## 3-Methylcatechol sulfate

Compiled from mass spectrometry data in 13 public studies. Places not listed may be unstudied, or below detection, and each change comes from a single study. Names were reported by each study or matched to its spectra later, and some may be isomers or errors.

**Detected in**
  blood plasma (Homo sapiens) — 10 studies
  blood serum (Homo sapiens) — 3 studies
  urine (Homo sapiens) — 2 studies
  blood serum (Homo sapiens with Plasmodium falciparum) — 1 study
  blood plasma (Mus musculus) — 1 study

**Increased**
  current smokers vs never smokers [blood plasma of adults aged 40-80 years from the SPIROMICS cohort]: 4.1x (n=57)
  current smokers vs never smokers [blood plasma of older adults from the COPDGene cohort]: 2.4x (n=65)
  former smokers vs never smokers [blood plasma of older adults from the COPDGene cohort]: 1.6x (n=65)

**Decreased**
  night (ZT17) vs day (ZT5) in db/db mice [EDTA blood plasma of 10-month-old male db/db mice]: 6.3x (n=3)
  obesity without neuropathy vs lean controls [blood plasma of obese adults vs blood plasma of lean adults without neuropathy]: 1.6x (n=43)
  4-day vegetarian diet vs habitual omnivorous diet [blood plasma of healthy omnivorous adult women]: 2.5x (n=35)
  4-day vegetarian diet vs habitual omnivorous diet [urine of healthy omnivorous adult women]: 2.1x (n=35)